**Proteins in sucrose-gradient fraction 5 of MNase-digested chromatin from Hmga2-knockout mouse embryonic fibroblasts (1 to 286 of 573)**

Embryonic fibroblasts from Hmga2-knockout mice, immortalized with SV40, were lysed to isolate nuclei. Their chromatin was digested with micrococcal nuclease, sonicated and separated on a sucrose gradient, with fractions collected from the bottom. Fraction 5 is the lightest of the fractions where mono- and di-nucleosome-sized DNA sediments. HMGA2 is an AT-hook chromatin architectural protein that these cells do not make.

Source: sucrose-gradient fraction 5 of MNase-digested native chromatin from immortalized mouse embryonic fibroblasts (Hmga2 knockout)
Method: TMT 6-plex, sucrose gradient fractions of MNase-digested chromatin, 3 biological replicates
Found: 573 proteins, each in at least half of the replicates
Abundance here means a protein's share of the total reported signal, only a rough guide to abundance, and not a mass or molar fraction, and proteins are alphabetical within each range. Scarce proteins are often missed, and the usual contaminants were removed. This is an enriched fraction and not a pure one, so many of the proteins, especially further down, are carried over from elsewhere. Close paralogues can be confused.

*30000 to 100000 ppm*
AHNAK nucleoprotein (Ahnak)
Filamin-A (Flna)

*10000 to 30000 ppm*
Filamin-B (Flnb) — annotated in: cytoplasm and cell cortex
Moesin (Msn) — annotated in: cell membrane and cytoplasm
Nucleolin (Ncl) — annotated in: nucleus and nucleolus
Plectin (Plec) — annotated in: cytoplasm and cytoskeleton
Vimentin (Vim) — annotated in: cytoplasm and cytoskeleton

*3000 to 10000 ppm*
Acyl-coenzyme A thioesterase 9, mitochondrial (Acot9) — annotated in: mitochondrion
Actin-related protein 3 (Actr3) — annotated in: cytoplasm and cytoskeleton
Fructose-bisphosphate aldolase A (Aldoa) — annotated in: cytoplasm and myofibril
Actin-related protein 2/3 complex subunit 1B (Arpc1b) — annotated in: cytoplasm and cytoskeleton
Actin-related protein 2/3 complex subunit 2 (Arpc2) — annotated in: cytoplasm and cytoskeleton
T-complex protein 1 subunit theta (Cct8) — annotated in: cytoplasm and cytoskeleton
Clathrin heavy chain 1 (Cltc) — annotated in: cytoplasmic vesicle membrane and membrane
Citrate synthase, mitochondrial (Cs) — annotated in: mitochondrion
Cold shock domain-containing protein E1 (Csde1) — annotated in: cytoplasm and stress granule
Elongation factor 2 (Eef2) — annotated in: cytoplasm and nucleus
Eukaryotic translation initiation factor 2 subunit 1 (Eif2s1) — annotated in: cytoplasm and stress granule
Eukaryotic translation initiation factor 2 subunit 2 (Eif2s2) — annotated in: cytoplasm and cytosol
Eukaryotic translation initiation factor 2 subunit 3, X-linked (Eif2s3x/Eif2s3y) — annotated in: cytoplasm and cytosol
Eukaryotic translation initiation factor 5B (Eif5b) — annotated in: cytoplasm
RNA-binding protein FUS (Fus) — annotated in: nucleus
Histone H2B type 1-K (H2bc12/H2bc7/H2bc3/…) — annotated in: nucleus and chromosome
Histone H3.2 (H3c2) — annotated in: nucleus and chromosome
Histone H4 (H4c1) — annotated in: nucleus and chromosome
Vigilin (Hdlbp) — annotated in: cytoplasm and nucleus
Heterogeneous nuclear ribonucleoprotein A0 (Hnrnpa0) — annotated in: nucleus
Heterogeneous nuclear ribonucleoprotein K (Hnrnpk) — annotated in: cytoplasm and nucleus
Heterogeneous nuclear ribonucleoprotein L (Hnrnpl) — annotated in: nucleus and nucleoplasm
Endoplasmic reticulum chaperone BiP (Hspa5) — annotated in: endoplasmic reticulum and melanosome
Heat shock cognate 71 kDa protein (Hspa8) — annotated in: cytoplasm and melanosome
Interleukin enhancer-binding factor 3 (Ilf3) — annotated in: nucleus and nucleolus
Ras GTPase-activating-like protein IQGAP1 (Iqgap1) — annotated in: cell membrane and nucleus
Microtubule-associated protein 1B (Map1b) — annotated in: cytoplasm and cytoskeleton
Microtubule-associated protein 4 (Map4) — annotated in: cytoplasm and cytoskeleton
Matrin-3 (Matr3) — annotated in: nucleus
N-alpha-acetyltransferase 15, NatA auxiliary subunit (Naa15) — annotated in: cytoplasm and nucleus
Non-POU domain-containing octamer-binding protein (Nono) — annotated in: nucleus and nucleolus
Nucleophosmin (Npm1) — annotated in: nucleus and nucleolus
Prolyl 4-hydroxylase subunit alpha-1 (P4ha1) — annotated in: endoplasmic reticulum
Protein disulfide-isomerase (P4hb) — annotated in: endoplasmic reticulum and melanosome
Proliferation-associated protein 2G4 (Pa2g4) — annotated in: cytoplasm and nucleus
Polyadenylate-binding protein 1 (Pabpc1) — annotated in: cytoplasm and stress granule
Peptidyl-prolyl cis-trans isomerase B (Ppib) — annotated in: endoplasmic reticulum and melanosome
Poly(U)-binding-splicing factor PUF60 (Puf60) — annotated in: nucleus
Large ribosomal subunit protein uL18 (Rpl5) — annotated in: cytoplasm and nucleus
Large ribosomal subunit protein uL10 (Rplp0) — annotated in: nucleus and cytoplasm
Small ribosomal subunit protein eS1 (Rps3a) — annotated in: cytoplasm and nucleus
Septin-11 (Septin11) — annotated in: cytoplasm and cytoskeleton
Septin-2 (Septin2) — annotated in: cytoplasm and cytoskeleton
Septin (Septin7)
Septin-9 (Septin9) — annotated in: cytoplasm and cytoskeleton
Splicing factor, proline- and glutamine-rich (Sfpq) — annotated in: nucleus and cytoplasm
Serine hydroxymethyltransferase, mitochondrial (Shmt2) — annotated in: mitochondrion and cytoplasm
Staphylococcal nuclease domain-containing protein 1 (Snd1) — annotated in: cytoplasm and nucleus
Serrate RNA effector molecule homolog (Srrt) — annotated in: nucleus and nucleoplasm
Lupus La protein homolog (Ssb) — annotated in: nucleus
Transcription elongation factor SPT6 (Supt6h) — annotated in: nucleus
Talin-1 (Tln1) — annotated in: cell projection and ruffle membrane
DNA topoisomerase 1 (Top1) — annotated in: nucleus and nucleolus
Nucleoprotein TPR (Tpr)
Transcription intermediary factor 1-beta (Trim28) — annotated in: nucleus

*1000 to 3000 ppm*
Acetyl-CoA acetyltransferase, mitochondrial (Acat1) — annotated in: mitochondrion
Peroxisomal acyl-coenzyme A oxidase 1 (Acox1) — annotated in: peroxisome
Alpha-actinin-1 (Actn1) — annotated in: cytoplasm and cytoskeleton
Alpha-actinin-4 (Actn4) — annotated in: nucleus and cytoplasm
Actin-related protein 2 (Actr2) — annotated in: cytoplasm and cytoskeleton
Ahnak2
Annexin A2 (Anxa2) — annotated in: secreted and extracellular space
Actin-related protein 2/3 complex subunit 3 (Arpc3) — annotated in: cytoplasm and cytoskeleton
Actin-related protein 2/3 complex subunit 5 (Arpc5) — annotated in: cytoplasm and cytoskeleton
Sodium/potassium-transporting ATPase subunit alpha-1 (Atp1a1) — annotated in: cell membrane and basolateral cell membrane
Caprin-1 (Caprin1) — annotated in: cytoplasm and cytoplasmic ribonucleoprotein granule
Caveolae-associated protein 2 (Cavin2) — annotated in: cytoplasm and cytosol
Cell division cycle and apoptosis regulator protein 1 (Ccar1) — annotated in: cytoplasm and perinuclear region
T-complex protein 1 subunit beta (Cct2) — annotated in: cytoplasm
T-complex protein 1 subunit gamma (Cct3) — annotated in: cytoplasm
T-complex protein 1 subunit epsilon (Cct5) — annotated in: cytoplasm and cytoskeleton
T-complex protein 1 subunit eta (Cct7) — annotated in: cytoplasm
Collagen alpha-2(I) chain (Col1a2) — annotated in: secreted and extracellular space
Cleavage and polyadenylation specificity factor subunit 6 (Cpsf6) — annotated in: nucleus and nucleoplasm
Cleavage and polyadenylation specificity factor subunit 7 (Cpsf7) — annotated in: nucleus and cytoplasm
Catenin alpha-1 (Ctnna1) — annotated in: cytoplasm and cytoskeleton
ATP-dependent DNA/RNA helicase DHX36 (Dhx36) — annotated in: nucleus and cytoplasm
Exosome complex exonuclease RRP44 (Dis3) — annotated in: cytoplasm and nucleus
Dynein axonemal heavy chain 11 (Dnah11)
Eukaryotic translation initiation factor 4 gamma 1 (Eif4g1) — annotated in: cytoplasm and nucleus
Eukaryotic translation initiation factor 5 (Eif5) — annotated in: cytoplasm
ELAV-like protein 1 (Elavl1) — annotated in: cytoplasm and nucleus
Band 4.1-like protein 2 (Epb41l2) — annotated in: cytoplasm and cytoskeleton
FERM, ARHGEF and pleckstrin domain-containing protein 1 (Farp1) — annotated in: cell membrane and synapse
Filamin-C (Flnc) — annotated in: cytoplasm and membrane
RNA-binding protein FXR1 (Fxr1) — annotated in: cytoplasm and cytoplasmic ribonucleoprotein granule
Ras GTPase-activating protein-binding protein 1 (G3bp1) — annotated in: cytoplasm and cytosol
Ras GTPase-activating protein-binding protein 2 (G3bp2) — annotated in: cytoplasm and stress granule
General transcription factor II-I (Gtf2i) — annotated in: cytoplasm and nucleus
H15 domain-containing protein (H1f3)
Hepatoma-derived growth factor (Hdgf) — annotated in: nucleus and cytoplasm
High mobility group protein HMG-I/HMG-Y (Hmga1) — annotated in: nucleus and chromosome
High mobility group protein B2 (Hmgb2) — annotated in: nucleus and chromosome
High mobility group nucleosome-binding domain-containing protein 5 (Hmgn5) — annotated in: nucleus
Heterogeneous nuclear ribonucleoprotein D-like (Hnrnpdl)
Heterogeneous nuclear ribonucleoprotein H (Hnrnph1) — annotated in: nucleus and nucleoplasm
Peroxisomal multifunctional enzyme type 2 (Hsd17b4) — annotated in: peroxisome
Heat shock protein HSP 90-beta (Hsp90ab1) — annotated in: cytoplasm and melanosome
Stress-70 protein, mitochondrial (Hspa9) — annotated in: mitochondrion and nucleus
Insulin-like growth factor 2 mRNA-binding protein 1 (Igf2bp1) — annotated in: nucleus and cytoplasm
Interleukin enhancer-binding factor 2 (Ilf2) — annotated in: nucleus and nucleolus
Importin subunit beta-1 (Kpnb1) — annotated in: cytoplasm and nucleus
DNA ligase 3 (Lig3) — annotated in: nucleus
Leucine-rich PPR motif-containing protein, mitochondrial (Lrpprc) — annotated in: mitochondrion and nucleus
Mediator of DNA damage checkpoint protein 1 (Mdc1) — annotated in: nucleus and chromosome
Malate dehydrogenase, mitochondrial (Mdh2) — annotated in: mitochondrion
NADP-dependent malic enzyme (Me1) — annotated in: cytoplasm
mRNA turnover protein 4 homolog (Mrto4) — annotated in: nucleus and nucleolus
Metaxin-2 (Mtx2) — annotated in: mitochondrion
Myoferlin (Myof) — annotated in: cell membrane and nucleus
Nucleosome assembly protein 1-like 1 (Nap1l1) — annotated in: nucleus and cytoplasm
Nuclear cap-binding protein subunit 1 (Ncbp1) — annotated in: nucleus and cytoplasm
RNA cytosine C(5)-methyltransferase NSUN2 (Nsun2) — annotated in: nucleus and nucleolus
Cleavage and polyadenylation specificity factor subunit 5 (Nudt21) — annotated in: nucleus and cytoplasm
Nuclear mitotic apparatus protein 1 (Numa1) — annotated in: nucleus and nucleoplasm
Nucleoporin 205 (Nup205)
Nuclear pore complex protein Nup93 (Nup93) — annotated in: nucleus and nuclear pore complex
Succinyl-CoA:3-ketoacid coenzyme A transferase 1, mitochondrial (Oxct1) — annotated in: mitochondrion
Poly(rC)-binding protein 1 (Pcbp1) — annotated in: nucleus and cytoplasm
Presequence protease, mitochondrial (Pitrm1) — annotated in: mitochondrion
Protein arginine N-methyltransferase 1 (Prmt1) — annotated in: nucleus and nucleoplasm
Polypyrimidine tract-binding protein 1 (Ptbp1) — annotated in: nucleus
Pumilio homolog 3 (Pum3) — annotated in: nucleus and nucleolus
Small ribosomal subunit protein RACK1 (Rack1) — annotated in: cell membrane and cytoplasm
RNA-binding protein 39 (Rbm39) — annotated in: nucleus
Large ribosomal subunit protein uL5 (Rpl11) — annotated in: nucleus and nucleolus
Large ribosomal subunit protein uL11 (Rpl12) — annotated in: cytoplasm
Large ribosomal subunit protein eL27 (Rpl27) — annotated in: cytoplasm and cytosol
Large ribosomal subunit protein P2 (Rplp2)
Small ribosomal subunit protein eS7 (Rps7) — annotated in: cytoplasm and cytoskeleton
Ribosome-binding protein 1 (Rrbp1) — annotated in: endoplasmic reticulum
Ribosomal L1 domain-containing protein 1 (Rsl1d1) — annotated in: nucleus and nucleolus
Serpin H1 (Serpinh1) — annotated in: endoplasmic reticulum
Protein SET (Set) — annotated in: cytoplasm and cytosol
U1 small nuclear ribonucleoprotein A (Snrpa) — annotated in: nucleus
Sorting nexin-9 (Snx9) — annotated in: cytoplasmic vesicle membrane and cell membrane
Serine and arginine-rich splicing factor 11 (Srsf11)
Serine-threonine kinase receptor-associated protein (Strap) — annotated in: cytoplasm and nucleus
TAR DNA-binding protein 43 (Tardbp) — annotated in: nucleus and cytoplasm
Threonine--tRNA ligase 1, cytoplasmic (Tars1) — annotated in: cytoplasm
T-complex protein 1 subunit alpha (Tcp1) — annotated in: cytoplasm and cytosol
Transferrin receptor protein 1 (Tfrc) — annotated in: cell membrane and melanosome
TP53-binding protein 1 (Tp53bp1) — annotated in: nucleus and chromosome
Transformer-2 protein homolog beta (Tra2b) — annotated in: nucleus
Splicing factor U2AF 35 kDa subunit (U2af1) — annotated in: nucleus
Splicing factor U2AF 65 kDa subunit (U2af2) — annotated in: nucleus
Upstream-binding protein 1 (Ubp1) — annotated in: nucleus
E3 ubiquitin-protein ligase UHRF1 (Uhrf1) — annotated in: nucleus
Regulator of nonsense transcripts 1 (Upf1) — annotated in: cytoplasm and p-body
Utrophin (Utrn)
5'-3' exoribonuclease 2 (Xrn2) — annotated in: nucleus and nucleolus
Tyrosine--tRNA ligase, cytoplasmic (Yars1) — annotated in: cytoplasm and nucleus
Y-box-binding protein 1 (Ybx1) — annotated in: cytoplasm and nucleus
Y-box-binding protein 3 (Ybx3) — annotated in: cytoplasm and nucleus
Zinc finger RNA-binding protein (Zfr) — annotated in: nucleus and cytoplasm

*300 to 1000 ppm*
3-ketoacyl-CoA thiolase, mitochondrial (Acaa2) — annotated in: mitochondrion
Delta-1-pyrroline-5-carboxylate synthase (Aldh18a1) — annotated in: mitochondrion
Aldehyde dehydrogenase, mitochondrial (Aldh2) — annotated in: mitochondrion
Acidic leucine-rich nuclear phosphoprotein 32 family member B (Anp32b) — annotated in: nucleus
Actin-related protein 2/3 complex subunit 4 (Arpc4) — annotated in: cytoplasm and cytoskeleton
Sodium/potassium-transporting ATPase subunit beta-3 (Atp1b3) — annotated in: apical cell membrane and basolateral cell membrane
V-type proton ATPase subunit d 1 (Atp6v0d1) — annotated in: membrane and lysosome
Brain acid soluble protein 1 (Basp1) — annotated in: cell membrane and cell projection
Myc box-dependent-interacting protein 1 (Bin1) — annotated in: nucleus and cytoplasm
Ribosome biogenesis protein BOP1 (Bop1) — annotated in: nucleus and nucleolus
B-TFIID TATA-box binding protein associated factor 1 (Btaf1)
Complement component 1 Q subcomponent-binding protein, mitochondrial (C1qbp) — annotated in: mitochondrion and nucleus
Caveolin-1 (Cav1) — annotated in: Golgi and cell membrane
CD44 antigen (Cd44) — annotated in: cell membrane and cell projection
CD63 antigen (Cd63) — annotated in: cell membrane and lysosome
CUGBP Elav-like family member 1 (Celf1) — annotated in: nucleus and cytoplasm
Chromatin assembly factor 1 subunit A (Chaf1a) — annotated in: nucleus
Chromatin assembly factor 1 subunit B (Chaf1b) — annotated in: nucleus and cytoplasm
Chromodomain-helicase-DNA-binding protein 2 (Chd2) — annotated in: nucleus
Clathrin light chain A (Clta) — annotated in: cytoplasmic vesicle membrane and membrane
Casein kinase II subunit alpha (Csnk2a1) — annotated in: nucleus
Casein kinase II subunit alpha' (Csnk2a2) — annotated in: nucleus and cytoplasm
Casein kinase II subunit beta (Csnk2b) — annotated in: nucleus
Cleavage stimulation factor subunit 1 (Cstf1) — annotated in: nucleus
Catenin beta-1 (Ctnnb1) — annotated in: cytoplasm and nucleus
Homeobox protein cut-like 1 (Cux1) — annotated in: nucleus
Cytochrome c, somatic (Cycs) — annotated in: mitochondrion
ATP-dependent RNA helicase DDX42 (Ddx42) — annotated in: cytoplasm and nucleus
Protein DEK (Dek) — annotated in: nucleus
DnaJ homolog subfamily C member 9 (Dnajc9) — annotated in: nucleus and cytoplasm
EH domain-containing protein 1 (Ehd1) — annotated in: recycling endosome membrane and early endosome membrane
Eukaryotic initiation factor 4A-I (Eif4a1/Eif4a2) — annotated in: cytoplasm and perinuclear region
Eukaryotic translation initiation factor 4E (Eif4e) — annotated in: cytoplasm and p-body
Eukaryotic translation initiation factor 5A-1 (Eif5a) — annotated in: cytoplasm and nucleus
Band 4.1-like protein 3 (Epb41l3) — annotated in: cytoplasm and cytoskeleton
Enhancer of rudimentary homolog (Erh) — annotated in: nucleus
RNA-binding protein EWS (Ewsr1) — annotated in: nucleus and cytoplasm
Fibrillin-1 (Fbn1) — annotated in: secreted and extracellular space
Fragile X messenger ribonucleoprotein 1 (Fmr1) — annotated in: cytoplasm and cytoplasmic ribonucleoprotein granule
Guanine nucleotide-binding protein G(i) subunit alpha-2 (Gnai2) — annotated in: cytoplasm and cytoskeleton
Guanine nucleotide-binding protein G(I)/G(S)/G(T) subunit beta-2 (Gnb2) — annotated in: cytoplasm and perinuclear region
Gelsolin (Gsn) — annotated in: cytoplasm and cytoskeleton
Histone H2AX (H2ax) — annotated in: nucleus and chromosome
Histone H2B type 1-C/E/G (H2bc4/H2bc9/H2bc18/…) — annotated in: nucleus and chromosome
High mobility group protein B1 (Hmgb1) — annotated in: nucleus and cytoplasm
Heterogeneous nuclear ribonucleoprotein H3 (Hnrnph3)
Heterogeneous nuclear ribonucleoprotein L-like (Hnrnpll)
3-hydroxyacyl-CoA dehydrogenase type-2 (Hsd17b10) — annotated in: mitochondrion
Heat shock protein HSP 90-alpha (Hsp90aa1) — annotated in: nucleus and cytoplasm
Heat shock 70 kDa protein 4 (Hspa4) — annotated in: cytoplasm
10 kDa heat shock protein, mitochondrial (Hspe1) — annotated in: mitochondrion
Heat shock protein 105 kDa (Hsph1) — annotated in: cytoplasm and nucleus
Isocitrate dehydrogenase [NADP], mitochondrial (Idh2) — annotated in: mitochondrion
Importin-5 (Ipo5) — annotated in: cytoplasm and nucleus
Far upstream element-binding protein 2 (Khsrp) — annotated in: nucleus and cytoplasm
Importin subunit alpha-4 (Kpna3) — annotated in: cytoplasm and nucleus
Lysosome-associated membrane glycoprotein 1 (Lamp1) — annotated in: lysosome and endosome membrane
Lysosome-associated membrane glycoprotein 2 (Lamp2) — annotated in: lysosome and endosome membrane
La-related protein 7 (Larp7) — annotated in: nucleus and nucleoplasm
L-lactate dehydrogenase A chain (Ldha) — annotated in: cytoplasm
Galectin-1 (Lgals1) — annotated in: secreted and extracellular space
Leucine-rich repeat flightless-interacting protein 1 (Lrrfip1) — annotated in: nucleus and cytoplasm
Cell growth-regulating nucleolar protein (Lyar) — annotated in: nucleus and nucleolus
Microtubule-associated protein 1 light chain 3 beta (Map1lc3b) — annotated in: cytoplasmic vesicle and autophagosome membrane
Myristoylated alanine-rich C-kinase substrate (Marcks) — annotated in: cell membrane and cytoplasm
Methionine aminopeptidase 2 (Metap2) — annotated in: cytoplasm
Putative helicase MOV-10 (Mov10) — annotated in: cytoplasm and p-body
DNA mismatch repair protein Msh2 (Msh2) — annotated in: nucleus and chromosome
C-1-tetrahydrofolate synthase, cytoplasmic (Mthfd1) — annotated in: cytoplasm
N-alpha-acetyltransferase 10 (Naa10) — annotated in: cytoplasm and nucleus
Neural cell adhesion molecule 1 (Ncam1) — annotated in: cell membrane
Nuclear cap-binding protein subunit 2 (Ncbp2) — annotated in: nucleus and cytoplasm
Ribosome quality control complex subunit NEMF (Nemf) — annotated in: cytoplasm and cytosol
Nestin (Nes)
Nuclear factor 1 X-type (Nfix) — annotated in: nucleus
Glycylpeptide N-tetradecanoyltransferase 1 (Nmt1) — annotated in: cytoplasm and cytosol
Nuclear pore complex protein Nup50 (Nup50) — annotated in: nucleus and nuclear pore complex
UDP-N-acetylglucosamine--peptide N-acetylglucosaminyltransferase 110 kDa subunit (Ogt) — annotated in: cytoplasm and nucleus
Polyadenylate-binding protein (Pabpc4)
Polyadenylate-binding protein 2 (Pabpn1) — annotated in: cytoplasm and nucleus
Protein kinase C and casein kinase substrate in neurons protein 2 (Pacsin2) — annotated in: cytoplasm and cytoskeleton
Poly(rC)-binding protein 2 (Pcbp2) — annotated in: nucleus and cytoplasm
Pescadillo homolog (Pes1) — annotated in: nucleus and nucleolus
Procollagen-lysine,2-oxoglutarate 5-dioxygenase 1 (Plod1) — annotated in: rough endoplasmic reticulum membrane
Peptidyl-prolyl cis-trans isomerase A (Ppia) — annotated in: cytoplasm and secreted
Serine/threonine-protein phosphatase 2A 65 kDa regulatory subunit A alpha isoform (Ppp2r1a) — annotated in: cytoplasm and nucleus
Peroxiredoxin-1 (Prdx1) — annotated in: cytoplasm
U4/U6 small nuclear ribonucleoprotein Prp3 (Prpf3) — annotated in: nucleus
U4/U6 small nuclear ribonucleoprotein Prp4 (Prpf4) — annotated in: nucleus
Ras-related protein Rab-6A (Rab6a/Rab6b) — annotated in: Golgi and cytoplasmic vesicle
Ras-related protein Rap-1b (Rap1b) — annotated in: cell membrane and cytoplasm
RNA-binding protein 3 (Rbm3) — annotated in: nucleus and cytoplasm
Radixin (Rdx) — annotated in: cell membrane and cytoplasm
Large ribosomal subunit protein eL22 (Rpl22) — annotated in: cytoplasm
Large ribosomal subunit protein uL24 (Rpl26) — annotated in: cytoplasm
Large ribosomal subunit protein P1 (Rplp1)
Small ribosomal subunit protein eS12 (Rps12) — annotated in: nucleus and nucleolus
Small ribosomal subunit protein uS11 (Rps14) — annotated in: cytoplasm and nucleus
Small ribosomal subunit protein uS9 (Rps16) — annotated in: cytoplasm and nucleus
Small ribosomal subunit protein eS17 (Rps17) — annotated in: cytoplasm and nucleus
Small ribosomal subunit protein uS10 (Rps20) — annotated in: cytoplasm
Small ribosomal subunit protein eS25 (Rps25) — annotated in: cytoplasm
Protein transport protein Sec23A (Sec23a) — annotated in: cytoplasmic vesicle and copii-coated vesicle membrane
Septin-10 (Septin10) — annotated in: cytoplasm and cytoskeleton
Septin-5 (Septin5) — annotated in: cytoplasm and cytoskeleton
Septin-8 (Septin8) — annotated in: cytoplasm and cytoskeleton
Splicing factor 1 (Sf1) — annotated in: nucleus
Amino acid transporter heavy chain SLC3A2 (Slc3a2) — annotated in: apical cell membrane and cell membrane
SRA stem-loop-interacting RNA-binding protein, mitochondrial (Slirp) — annotated in: mitochondrion and nucleus
NHP2-like protein 1 (Snu13) — annotated in: nucleus and nucleolus
Splicing regulatory glutamine/lysine-rich protein 1 (Srek1) — annotated in: nucleus
Signal recognition particle 14 kDa protein (Srp14) — annotated in: cytoplasm
Serine/arginine repetitive matrix protein 1 (Srrm1) — annotated in: nucleus
Serine/arginine-rich splicing factor 1 (Srsf1) — annotated in: cytoplasm and nucleus
Serine/arginine-rich splicing factor 3 (Srsf3) — annotated in: nucleus and cytoplasm
Serine/arginine-rich splicing factor 5 (Srsf5) — annotated in: nucleus
Serine/arginine-rich splicing factor 6 (Srsf6) — annotated in: nucleus
Serine/arginine-rich splicing factor 7 (Srsf7) — annotated in: nucleus and cytoplasm
Spermatid perinuclear RNA-binding protein (Strbp) — annotated in: cytoplasm and cytoskeleton
Treacle protein (Tcof1) — annotated in: nucleus and nucleolus
Tight junction protein 1 (Tjp1) — annotated in: cell membrane and cell junction
Transformer-2 protein homolog alpha (Tra2a) — annotated in: nucleus
Vinculin (Vcl) — annotated in: cell membrane and cell junction
DNA repair protein XRCC1 (Xrcc1) — annotated in: nucleus and chromosome

Cytoskeletal proteins dominate the top of the list: filamin A and B, Ahnak, vimentin, plectin, moesin and several septins. Core histones are still present at lower levels. ER chaperones such as BiP and protein disulfide-isomerase and mitochondrial enzymes like citrate synthase show that this is a crude fraction and not purified chromatin.